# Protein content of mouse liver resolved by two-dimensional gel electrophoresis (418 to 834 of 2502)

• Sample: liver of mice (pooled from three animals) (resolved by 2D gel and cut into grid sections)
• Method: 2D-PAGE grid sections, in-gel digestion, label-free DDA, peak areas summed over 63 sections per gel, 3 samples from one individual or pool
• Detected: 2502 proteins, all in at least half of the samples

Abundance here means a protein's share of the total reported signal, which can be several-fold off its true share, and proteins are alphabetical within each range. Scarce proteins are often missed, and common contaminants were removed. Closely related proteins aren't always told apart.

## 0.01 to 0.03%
symbol	accession	protein name
A1bg	Q19LI2	Alpha-1B-glycoprotein
Abat	P61922	4-aminobutyrate aminotransferase, mitochondrial
Abhd11	Q8K4F5	sn-1-specific diacylglycerol lipase ABHD11
Acad8	D3YTT4	Isobutyryl-CoA dehydrogenase, mitochondrial
Acadsb	Q9DBL1	Short/branched chain specific acyl-CoA dehydrogenase, mitochondrial
Acot1	O55137	Acyl-coenzyme A thioesterase 1
Acot2	Q9QYR9	Acyl-coenzyme A thioesterase 2, mitochondrial
Acox1	Q9R0H0	Peroxisomal acyl-coenzyme A oxidase 1
Acta1	P68134	Actin, alpha skeletal muscle
Actn4	A0A1L1SV25	Actinin alpha 4
Actr3	Q99JY9	Actin-related protein 3
Adhfe1	Q8R0N6	Hydroxyacid-oxoacid transhydrogenase, mitochondrial
Agxt2	Q3UEG6	Alanine--glyoxylate aminotransferase 2, mitochondrial
Ahsg	P29699	Alpha-2-HS-glycoprotein
Akr1c19	G3X9Y6	Aldo-keto reductase family 1, member C19
Akr1c20	Q8VC77	Akr1c20 protein
Aldh1a7	O35945	Aldehyde dehydrogenase, cytosolic 1
Aldh5a1	Q8BWF0	Succinate-semialdehyde dehydrogenase, mitochondrial
Aldoa	A6ZI44	Fructose-bisphosphate aldolase
Amacr	O09174	Alpha-methylacyl-CoA racemase
Anxa7	Q07076	Annexin A7
Arf1	P84078	ADP-ribosylation factor 1
Arf3	P61205	ADP-ribosylation factor 3
Arhgap1	Q5FWK3	Rho GTPase-activating protein 1
Arhgdib	Q61599	Rho GDP-dissociation inhibitor 2
Arhgef11	Q68FM7	Rho guanine nucleotide exchange factor 11
As3mt	Q91WU5	Arsenite methyltransferase
Atp5f1d	Q9D3D9	ATP synthase F(1) complex subunit delta, mitochondrial
Atp5me	Q06185	ATP synthase F(0) complex subunit e, mitochondrial
Atp5po	Q9DB20	ATP synthase peripheral stalk subunit OSCP, mitochondrial
Atp6v1a	P50516	V-type proton ATPase catalytic subunit A
B2m	P01887	Beta-2-microglobulin
Baat	Q91X34	Bile acid-CoA:amino acid N-acyltransferase
Bpnt1	Q9Z0S1	3'(2'),5'-bisphosphate nucleotidase 1
C3	P01027	Complement C3
Ca1	P13634	Carbonic anhydrase 1
Ca5a	P23589	Carbonic anhydrase 5A, mitochondrial
Cap1	P40124	Adenylyl cyclase-associated protein 1
Capza1	P47753	F-actin-capping protein subunit alpha-1
Capzb	P47757	F-actin-capping protein subunit beta
Cbr1b	A0A1B0GRG8	Carbonyl reductase (NADPH)
Cct6a	Q52KG9	T-complex protein 1 subunit zeta
Cct7	P80313	T-complex protein 1 subunit eta
Cct8	P42932	T-complex protein 1 subunit theta
Ces1	Q8VCC2	Liver carboxylesterase 1
Ces1c	P23953	Carboxylesterase 1C
Ces1f	Q91WU0	Carboxylesterase 1F
Ces2e	Q8BK48	Pyrethroid hydrolase Ces2e
Cfl1	P18760	Cofilin-1
Chp1	P61022	Calcineurin B homologous protein 1
Clpp	O88696	ATP-dependent Clp protease proteolytic subunit, mitochondrial
Clybl	Q8R4N0	Citramalyl-CoA lyase, mitochondrial
Cndp2	Q9D1A2	Cytosolic non-specific dipeptidase
Cnpy2	Q9QXT0	Protein canopy homolog 2
Coasy	Q9DBL7	Bifunctional coenzyme A synthase
Col1a2	Q01149	Collagen alpha-2(I) chain
Cope	O89079	Coatomer subunit epsilon
Cops4	O88544	COP9 signalosome complex subunit 4
Coq8a	Q60936	Atypical kinase COQ8A, mitochondrial
Coro1b	Q9WUM3	Coronin-1B
Cotl1	Q9CQI6	Coactosin-like protein
Cox7a2	P48771	Cytochrome c oxidase subunit 7A2, mitochondrial
Cpox	P36552	Oxygen-dependent coproporphyrinogen-III oxidase, mitochondrial
Crk	Q64010	Adapter molecule crk
Csl	Q80X68	Citrate synthase
Cstb	Q62426	Cystatin-B
Ctsa	G3X8T3	Carboxypeptidase
Ctsc	P97821	Dipeptidyl peptidase 1
Ctsh	P49935	Pro-cathepsin H
Cul9	Q80TT8	Cullin-9
Cycs	P62897	Cytochrome c, somatic
Cyp27a1	Q9DBG1	Sterol 26-hydroxylase, mitochondrial
Cyp2c23	E9Q5K4	Cytochrome P450 2C44
Dars1	Q922B2	Aspartate--tRNA ligase, cytoplasmic
Dctn2	Q99KJ8	Dynactin subunit 2
Dhrs1	Q99L04	Dehydrogenase/reductase SDR family member 1
Dhrs4	Q99LB2	Dehydrogenase/reductase SDR family member 4
Dnaja1	P63037	DnaJ homolog subfamily A member 1
Dnajb11	Q99KV1	DnaJ homolog subfamily B member 11
Dnajc3	Q91YW3	DnaJ homolog subfamily C member 3
Echdc1	Q9D9V3	Ethylmalonyl-CoA decarboxylase
Echdc2	Q3TLP5	Enoyl-CoA hydratase domain-containing protein 2, mitochondrial
Eci2	Q9WUR2	Enoyl-CoA delta isomerase 2
Eef1b	O70251	Elongation factor 1-beta
Eef1d	A0A0R4J1E2	Elongation factor 1-delta
Efhd2	Q9D8Y0	EF-hand domain-containing protein D2
Eif2s1	Q6ZWX6	Eukaryotic translation initiation factor 2 subunit 1
Eif3f	Q9DCH4	Eukaryotic translation initiation factor 3 subunit F
Eif4a2	P10630	Eukaryotic initiation factor 4A-II
Eif4e	P63073	Eukaryotic translation initiation factor 4E
Eif5a	A0A0A0MQM0	Eukaryotic translation initiation factor 5A
Eif5a2	Q8BGY2	Eukaryotic translation initiation factor 5A-2
Eno3	P21550	Beta-enolase
Entpd5	Q9WUZ9	Ectonucleoside triphosphate diphosphohydrolase 5
Erp29	P57759	Endoplasmic reticulum resident protein 29
Fabp3	P11404	Fatty acid-binding protein, heart
Fdps	Q920E5	Farnesyl pyrophosphate synthase
Fdx1	P46656	Adrenodoxin, mitochondrial
Fga	E9PV24	Fibrinogen alpha chain
Fgg	Q3UER8	Fibrinogen gamma chain
Ftl1	Q9CPX4	Ferritin
Galk1	Q9R0N0	Galactokinase
Ganab	Q8BHN3	Neutral alpha-glucosidase AB
Gchfr	P99025	GTP cyclohydrolase 1 feedback regulatory protein
Gck	P52792	Hexokinase-4
Gclm	O09172	Glutamate--cysteine ligase regulatory subunit
Glrx3	Q9CQM9	Glutaredoxin-3
Glyctk	A0A0R4J1H2	Glycerate kinase
Gm20538	F6Z9R1	Predicted gene 20538
Gpi	P06745	Glucose-6-phosphate isomerase
Gpt	Q8QZR5	Alanine aminotransferase 1
Gpt2	Q8BGT5	Alanine aminotransferase 2
Grb2	B1AT92	Growth factor receptor-bound protein 2
Gstm3	P19639	Glutathione S-transferase Mu 3
Gstm6	O35660	Glutathione S-transferase Mu 6
Gsto2	A0A494BB82	Glutathione S-transferase omega
H3-3a	P84244	Histone H3.3
H3-5	P02301	Histone H3.3C
H3c2	P84228	Histone H3.2
H3f3a	F8WI35	Histone H3
H3f4	A0A8I4SYN6	Histone H3
Hbq1a	Q8BYM1	Globin d2
Hbq1b	Q3U0A6	Globin d1
Hdgf	A0AA74KSY4	Heparin binding growth factor
Hdlbp	Q8VDJ3	Vigilin
Hebp1	Q9R257	Heme-binding protein 1
Hnrnpab	Q99020	Heterogeneous nuclear ribonucleoprotein A/B
Hnrnpc	Q9Z204	Heterogeneous nuclear ribonucleoproteins C1/C2
Hnrnpm	B8JK33	Heterogeneous nuclear ribonucleoprotein M
Hpgd	Q8VCC1	15-hydroxyprostaglandin dehydrogenase [NAD(+)]
Hsdl2	Q2TPA8	Hydroxysteroid dehydrogenase-like protein 2
Hsp90aa1	P07901	Heat shock protein HSP 90-alpha
Hspa4	Q3U2G2	Heat shock 70 kDa protein 4
Iah1	Q9DB29	Isoamyl acetate-hydrolyzing esterase 1 homolog
Idi1	G3XA48	Isopentenyl-diphosphate Delta-isomerase 1
Impa1	Q924B0	Inositol-1-monophosphatase
Isoc1	Q91V64	Isochorismatase domain-containing protein 1
Khsrp	Q3U0V1	Far upstream element-binding protein 2
Krt19	P19001	Keratin, type I cytoskeletal 19
Lcp1	Q61233	Plastin-2
Ldhb	A0A6I8MX27	L-lactate dehydrogenase
Lgals9	O08573	Galectin-9
Lgmn	O89017	Legumain
Lhpp	Q9D7I5	Phospholysine phosphohistidine inorganic pyrophosphate phosphatase
Lmnb2	A0A0R4J0Q5	Lamin-B2
Lypla1	P97823	Acyl-protein thioesterase 1
Man2b1	O09159	Lysosomal alpha-mannosidase
Mesd	Q9ERE7	LRP chaperone MESD
Mettl26	Q9DCS2	Methyltransferase-like 26
Mgll	D3YYS6	Monoglyceride lipase
Mtco2	P00405	Cytochrome c oxidase subunit 2
Mtx2	O88441	Metaxin-2
Mup2	P11589	Major urinary protein 2
Mvp	E9Q3X0	Major vault protein
Mydgf	Q9CPT4	Myeloid-derived growth factor
Myh1	Q5SX40	Myosin-1
Myh2	G3UW82	Myosin-2
Nampt	Q99KQ4	Nicotinamide phosphoribosyltransferase
Ndufa8	Q9DCJ5	NADH dehydrogenase [ubiquinone] 1 alpha subcomplex subunit 8
Ndufa9	A0A0R3P9C8	NADH dehydrogenase [ubiquinone] 1 alpha subcomplex subunit 9, mitochondrial
Ndufb4	Q9CQC7	NADH dehydrogenase [ubiquinone] 1 beta subcomplex subunit 4
Ndufb5	Q9CQH3	NADH dehydrogenase [ubiquinone] 1 beta subcomplex subunit 5, mitochondrial
Ndufb8	Q9D6J5	NADH dehydrogenase [ubiquinone] 1 beta subcomplex subunit 8, mitochondrial
Ndufs8	Q8K3J1	NADH dehydrogenase [ubiquinone] iron-sulfur protein 8, mitochondrial
Ndufv1	Q91YT0	NADH dehydrogenase [ubiquinone] flavoprotein 1, mitochondrial
Npm1	Q61937	Nucleophosmin
Nsfl1c	Q9CZ44	NSFL1 cofactor p47
Nudc	O35685	Nuclear migration protein nudC
Pa2g4	P50580	Proliferation-associated protein 2G4
Pabpc1	P29341	Polyadenylate-binding protein 1
Pccb	Q99MN9	Propionyl-CoA carboxylase beta chain, mitochondrial
Pctp	P53808	Phosphatidylcholine transfer protein
Pdia4	P08003	Protein disulfide-isomerase A4
Pdlim1	O70400	PDZ and LIM domain protein 1
Pfn1	P62962	Profilin-1
Phyh	O35386	Phytanoyl-CoA dioxygenase, peroxisomal
Phyhd1	Q9DB26	Phytanoyl-CoA dioxygenase domain-containing protein 1
Plin2	P43883	Perilipin-2
Plin3	Q9DBG5	Perilipin-3
Plpbp	Q9Z2Y8	Pyridoxal phosphate homeostasis protein
Pmm2	Q9Z2M7	Phosphomannomutase 2
Poldip2	Q91VA6	Polymerase delta-interacting protein 2
Pon2	Q62086	Serum paraoxonase/arylesterase 2
Ppp2r1a	Q76MZ3	Serine/threonine-protein phosphatase 2A 65 kDa regulatory subunit A alpha isoform
Prps1	Q9D7G0	Ribose-phosphate pyrophosphokinase 1
Prps1l3	G3UXL2	Ribose-phosphate pyrophosphokinase 1
Psma7	Q9Z2U0	Proteasome subunit alpha type-7
Psmb1	O09061	Proteasome subunit beta type-1
Psmb2	Q9R1P3	Proteasome subunit beta type-2
Psmb6	Q60692	Proteasome subunit beta type-6
Psmc5	P62196	26S proteasome regulatory subunit 8
Psmd13	Q9WVJ2	26S proteasome non-ATPase regulatory subunit 13
Psmd14	O35593	26S proteasome non-ATPase regulatory subunit 14
Psmd9	Q9CR00	26S proteasome non-ATPase regulatory subunit 9
Pter	Q60866	N-acetyltaurine hydrolase
Ptms	A0AA74KUT7	Parathymosin
Rad23b	P54728	UV excision repair protein RAD23 homolog B
Ran	P62827	GTP-binding nuclear protein Ran
Ranbp1	P34022	Ran-specific GTPase-activating protein
Rnh1	A0A1B0GSG5	Ribonuclease inhibitor
Rpl11	Q9CXW4	Large ribosomal subunit protein uL5
Rpn2	Q9DBG6	Dolichyl-diphosphooligosaccharide--protein glycosyltransferase subunit 2
Rps14	P62264	Small ribosomal subunit protein uS11
Rps16	P14131	Small ribosomal subunit protein uS9
Rps4l	Q3V1Z5	40S ribosomal protein S4
Rps4x	P62702	Small ribosomal subunit protein eS4
Rps7	P62082	Small ribosomal subunit protein eS7
Scly	A0A0R4J069	Selenocysteine lyase
Scrn2	Q8VCA8	Secernin-2
Sdhb	Q9CQA3	Succinate dehydrogenase [ubiquinone] iron-sulfur subunit, mitochondrial
Serbp1	Q9CY58	SERPINE1 mRNA-binding protein 1
Serpina1b	P22599	Alpha-1-antitrypsin 1-2
Shpk	Q9D5J6	Sedoheptulokinase
Slc25a13	Q9QXX4	Electrogenic aspartate/glutamate antiporter SLC25A13, mitochondrial
Slc25a4	P48962	ADP/ATP translocase 1
Slc25a5	P51881	ADP/ATP translocase 2
Snd1	Q78PY7	Staphylococcal nuclease domain-containing protein 1
Sptan1	P16546	Spectrin alpha chain, non-erythrocytic 1
St13	Q99L47	Hsc70-interacting protein
Stard10	Q9JMD3	START domain-containing protein 10
Strap	Q9Z1Z2	Serine-threonine kinase receptor-associated protein
Sult3a1	O35403	Amine sulfotransferase
Timm8a1	Q9WVA2	Mitochondrial import inner membrane translocase subunit Tim8 A
Tmed4	Q8R1V4	Transmembrane emp24 domain-containing protein 4
Tmed9	Q99KF1	Transmembrane emp24 domain-containing protein 9
Tmod3	Q9JHJ0	Tropomodulin-3
Tnnt3	Q9QZ47	Troponin T, fast skeletal muscle
Tpd52l2	A2AUD5	Tumor protein D52-like 2
Tpm2	P58774	Tropomyosin beta chain
Tpm4	Q6IRU2	Tropomyosin alpha-4 chain
Tpp1	O89023	Tripeptidyl-peptidase 1
Tpt1	P63028	Translationally-controlled tumor protein
Tubb4a	Q9D6F9	Tubulin beta-4A chain
Txn	P10639	Thioredoxin
Txnl1	A0A498WGD8	Thioredoxin-like protein 1
Ube2n	P61089	Ubiquitin-conjugating enzyme E2 N
Upb1	Q8VC97	Beta-ureidopropionase
Uqcrh	P99028	Cytochrome b-c1 complex subunit 6, mitochondrial
Uqcrq	Q9CQ69	Cytochrome b-c1 complex subunit 8
Urad	Q283N4	2-oxo-4-hydroxy-4-carboxy-5-ureidoimidazoline decarboxylase
Vcl	Q64727	Vinculin
Vdac2	G3UX26	Non-selective voltage-gated ion channel VDAC2
Wdr1	O88342	WD repeat-containing protein 1
Ywhab	Q9CQV8	14-3-3 protein beta/alpha

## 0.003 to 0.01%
symbol	accession	protein
Aadat	Q9WVM8	Kynurenine/alpha-aminoadipate aminotransferase, mitochondrial
Acly	Q3V117	ATP-citrate synthase
Acp1	Q9D358	Low molecular weight phosphotyrosine protein phosphatase
Acsl1	D3Z041	Long-chain-fatty-acid--CoA ligase
Acsm5	Q8BGA8	Acyl-coenzyme A synthetase ACSM5, mitochondrial
Actbl2	Q8BFZ3	Beta-actin-like protein 2
Ahsa1	Q8BK64	Activator of 90 kDa heat shock protein ATPase homolog 1
Ak1	Q9R0Y5	Adenylate kinase isoenzyme 1
Akap9	E9QQ10	A kinase anchor protein 9
Akr1b1	P45376	Aldo-keto reductase family 1 member B1
Akr1c13	Q8VC28	Aldo-keto reductase family 1 member C13
Alcam	Q61490	CD166 antigen
Aldoart1	Q9CPQ9	Fructose-bisphosphate aldolase
Anxa2	P07356	Annexin A2
Anxa3	O35639	Annexin A3
Apoa2	P09813	Apolipoprotein A-II
Apoa5	Q8C7G5	Apolipoprotein A-V
Arpc5	Q9CPW4	Actin-related protein 2/3 complex subunit 5
Atad3a	Q925I1	ATPase family AAA domain-containing protein 3A
Atic	Q9CWJ9	Bifunctional purine biosynthesis protein ATIC
Atp6v1b2	P62814	V-type proton ATPase subunit B, brain isoform
Bbox1	Q924Y0	Gamma-butyrobetaine dioxygenase
Bin1	A0AAQ4VMS1	Bridging integrator 1
Btf3l4	Q9CQH7	Transcription factor BTF3 homolog 4
C1qbp	Q8R5L1	Complement component 1 Q subcomponent-binding protein, mitochondrial
Calm2	P0DP27	Calmodulin-2
Cbx3	P23198	Chromobox protein homolog 3
Ccs	Q9WU84	Copper chaperone for superoxide dismutase
Cct4	P80315	T-complex protein 1 subunit delta
Cdc42	P60766	Cell division control protein 42 homolog
Ces3a	Q63880	Carboxylesterase 3A
Chchd3	Q9CRB9	MICOS complex subunit Mic19
Ckmt2	Q6P8J7	Creatine kinase S-type, mitochondrial
Clec4f	A0A0R4IZZ5	C-type lectin domain family 4 member F
Clta	B1AWD9	Clathrin light chain
Cltb	Q6IRU5	Clathrin light chain B
Coq5	Q9CXI0	2-methoxy-6-polyprenyl-1,4-benzoquinol methylase, mitochondrial
Coq7	P97478	NADPH-dependent 3-demethoxyubiquinone 3-hydroxylase, mitochondrial
Cpb1	B2RS76	Carboxypeptidase B
Cpq	Q9WVJ3	Carboxypeptidase Q
Ctrb1	Q9CR35	Chymotrypsinogen B
Cyp2a12	P56593	Cytochrome P450 2A12
Dcps	Q9DAR7	m7GpppX diphosphatase
Dhrs11	Q3U0B3	Dehydrogenase/reductase SDR family member 11
Dnah9	B1AR51	Dynein, axonemal, heavy chain 9
Dstn	Q9R0P5	Destrin
Eci3	Q78JN3	Enoyl-CoA delta isomerase 3, peroxisomal
Eif1	P48024	Eukaryotic translation initiation factor 1
Eif6	O55135	Eukaryotic translation initiation factor 6
Ephx1	Q9D379	Epoxide hydrolase 1
Fahd1	A0AAG1ESS4	Oxaloacetate tautomerase FAHD1, mitochondrial
Fahd2a	Q3TC72	Oxaloacetate tautomerase Fahd2a, mitochondrial
Farsa	E9PWY9	Phenylalanine--tRNA ligase alpha subunit
Fech	P22315	Ferrochelatase, mitochondrial
Gch1	Q05915	GTP cyclohydrolase 1
Gdi1	P50396	Rab GDP dissociation inhibitor alpha
Gk	Q64516	Glycerol kinase
Glrx5	Q80Y14	Glutaredoxin-related protein 5, mitochondrial
Gpd2	A2AQR0	Glycerol-3-phosphate dehydrogenase
Gss	P51855	Glutathione synthetase
Gstm7	Q80W21	Glutathione S-transferase Mu 7
H2-Q10	P01898	H-2 class I histocompatibility antigen, Q10 alpha chain
Hdhd2	Q3UGR5	Haloacid dehalogenase-like hydrolase domain-containing protein 2
Hnrnpd	Q60668	Heterogeneous nuclear ribonucleoprotein D0
Hnrnpl	Q8R081	Heterogeneous nuclear ribonucleoprotein L
Hp	Q61646	Haptoglobin
Hsd11b1	P50172	11-beta-hydroxysteroid dehydrogenase 1
Hspa2	P17156	Heat shock-related 70 kDa protein 2
Idh3b	Q91VA7	Isocitrate dehydrogenase
Iigp1	Q9QZ85	Interferon-inducible GTPase 1
Isoc2a	P85094	Isochorismatase domain-containing protein 2A
Kng1	A0A0R4J038	Kininogen 1
Lasp1	Q61792	LIM and SH3 domain protein 1
Lonp1	Q8CGK3	Lon protease homolog, mitochondrial
Lypla2	Q9WTL7	Acyl-protein thioesterase 2
Mapre1	Q61166	Microtubule-associated protein RP/EB family member 1
Mbl2	P41317	Mannose-binding protein C
Mgst1	Q91VS7	Microsomal glutathione S-transferase 1
Mmut	P16332	Methylmalonyl-CoA mutase, mitochondrial
Mrps22	Q9CXW2	Small ribosomal subunit protein mS22
Mtap	Q9CQ65	S-methyl-5'-thioadenosine phosphorylase
Mtpn	P62774	Myotrophin
Myl2	P51667	Myosin regulatory light chain 2, ventricular/cardiac muscle isoform
Napa	Q9DB05	Alpha-soluble NSF attachment protein
Naprt	Q8CC86	Nicotinate phosphoribosyltransferase
Naxd	J3QN06	ATP-dependent (S)-NAD(P)H-hydrate dehydratase
Naxe	Q8K4Z3	NAD(P)H-hydrate epimerase
Ndufa13	Q9ERS2	NADH dehydrogenase [ubiquinone] 1 alpha subcomplex subunit 13
Ndufb1	P0DN34	NADH dehydrogenase [ubiquinone] 1 beta subcomplex subunit 1
Ndufb10	Q9DCS9	NADH dehydrogenase [ubiquinone] 1 beta subcomplex subunit 10
Nedd8	P29595	Ubiquitin-like protein NEDD8
Nipsnap3b	Q9CQE1	Protein NipSnap homolog 3B
Nmi	O35309	N-myc-interactor
Nudt19	P11930	Acyl-coenzyme A diphosphatase NUDT19
Nudt7	Q99P30	Peroxisomal coenzyme A diphosphatase NUDT7
Ogdh	Q60597	2-oxoglutarate dehydrogenase complex component E1
Papss2	O88428	Bifunctional 3'-phosphoadenosine 5'-phosphosulfate synthase 2
Pcbp1	P60335	Poly(rC)-binding protein 1
Pcyox1	Q9CQF9	Prenylcysteine oxidase 1
Pdia5	Q921X9	Protein disulfide-isomerase A5
Pgrmc2	Q80UU9	Membrane-associated progesterone receptor component 2
Phpt1	Q9DAK9	14 kDa phosphohistidine phosphatase
Pmpcb	Q9CXT8	Mitochondrial-processing peptidase subunit beta
Pon1	P52430	Serum paraoxonase/arylesterase 1
Pon3	Q62087	Serum paraoxonase/lactonase 3
Por	P37040	NADPH--cytochrome P450 reductase
Ppid	Q9CR16	Peptidyl-prolyl cis-trans isomerase D
Prkar2a	A0A0A6YX73	cAMP-dependent protein kinase type II-alpha regulatory subunit
Prodh	Q9WU79	Proline dehydrogenase 1, mitochondrial
Prps1l1	Q8C5R8	ribose-phosphate diphosphokinase
Prps2	Q9CS42	Ribose-phosphate pyrophosphokinase 2
Prss3b	Q9CPN9	trypsin
Psma8	Q9CWH6	Proteasome subunit alpha type-8
Psmb3	Q9R1P1	Proteasome subunit beta type-3
Psmb7	P70195	Proteasome subunit beta type-7
Psmd8	Q3TG45	26S proteasome non-ATPase regulatory subunit 8
Psme3	P61290	Proteasome activator complex subunit 3
Ptbp1	E9PZ39	Polypyrimidine tract-binding protein 1
Ptgr3	Q8BGC4	Prostaglandin reductase-3
Pts	Q9R1Z7	6-pyruvoyl tetrahydrobiopterin synthase
Pura	P42669	Transcriptional activator protein Pur-alpha
Pycr3	Q9DCC4	Pyrroline-5-carboxylate reductase 3
Q5EBG8	Q5EBG8	Uncharacterized protein C1orf50 homolog
Rab18	P35293	Ras-related protein Rab-18
Rab2a	P53994	Ras-related protein Rab-2A
Rab7a	P51150	Ras-related protein Rab-7a
Rhoa	Q9QUI0	Transforming protein RhoA
Rmdn1	Q9DCV4	Regulator of microtubule dynamics protein 1
Rpl30	P62889	Large ribosomal subunit protein eL30
Rpl31	A0A0A6YX26	Large ribosomal subunit protein eL31
Rpl5	P47962	Large ribosomal subunit protein uL18
Rpl7a	P12970	Large ribosomal subunit protein eL8
Rpn1	Q91YQ5	Dolichyl-diphosphooligosaccharide--protein glycosyltransferase subunit 1
Rps15a	P62245	Small ribosomal subunit protein uS8
Rps17	P63276	Small ribosomal subunit protein eS17
Rps18	P62270	Small ribosomal subunit protein uS13
Rps18-ps6	F6YVP7	Small ribosomal subunit protein uS13
Rps2	P25444	Small ribosomal subunit protein uS5
Rtcb	Q99LF4	RNA-splicing ligase RtcB homolog
RTRAF	Q9CQE8	RNA transcription, translation and transport factor protein
Sarnp	Q9D1J3	SAP domain-containing ribonucleoprotein
Scrn3	Q3TMH2	Secernin-3
Serpinb1c	Q5SV42	Leukocyte elastase inhibitor C
Serpinb6	Q60854	Serpin B6
Set	Q9EQU5	Protein SET
Sfpq	A0A991ENV6	Splicing factor proline/glutamine rich (polypyrimidine tract binding protein associated)
Slc25a31	Q3V132	ADP/ATP translocase 4
Snx2	Q9CWK8	Sorting nexin-2
Snx5	Q9D8U8	Sorting nexin-5
Srsf3	P84104	Serine/arginine-rich splicing factor 3
Ssr4	Q9D8L3	Translocon-associated protein subunit delta
Sult1b1	Q9QWG7	Sulfotransferase 1B1
Tardbp	Q8R0B4	TAR DNA-binding protein 43
Tbcel	Q8C5W3	Tubulin-specific chaperone cofactor E-like protein
Thrsp	Q62264	Thyroid hormone-inducible hepatic protein
Timm8a2	Q4FZG7	Putative mitochondrial import inner membrane translocase subunit Tim8 A-B
Tmt1b	Q9DD20	Thiol S-methyltransferase TMT1B
Ttpa	Q8BWP5	Alpha-tocopherol transfer protein
Tubb2a	Q7TMM9	Tubulin beta-2A chain
Tubb2b	Q9CWF2	Tubulin beta-2B chain
Tubb4b	P68372	Tubulin beta-4B chain
Tubb5	P99024	Tubulin beta-5 chain
Txndc12	Q9CQU0	Thioredoxin domain-containing protein 12
Txnrd2	Q9JLT4	Thioredoxin reductase 2, mitochondrial
Uba1	Q02053	Ubiquitin-like modifier-activating enzyme 1
Ube2k	P61087	Ubiquitin-conjugating enzyme E2 K
Uchl3	Q9JKB1	Ubiquitin carboxyl-terminal hydrolase isozyme L3
Uchl4	P58321	Ubiquitin carboxyl-terminal hydrolase isozyme L4
Urod	P70697	Uroporphyrinogen decarboxylase
Vamp8	O70404	Vesicle-associated membrane protein 8
Vapb	Q8BH80	Vesicle-associated membrane protein, associated protein B and C
Xylb	Q3TNA1	Xylulose kinase
Ywhah	P68510	14-3-3 protein eta